# Danio rerio brcc3 (Lys-63-specific deubiquitinase)

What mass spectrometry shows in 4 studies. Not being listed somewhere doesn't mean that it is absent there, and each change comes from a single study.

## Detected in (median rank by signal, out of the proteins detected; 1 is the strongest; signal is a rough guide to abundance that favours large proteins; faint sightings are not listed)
• sperm; #2600 of 4700 (1 study)
• larval trunk; #3300 of 6800 (1 study)
• atrium; #3400 of 5300 (1 study)
• embryo; #4700 of 7700 (1 study)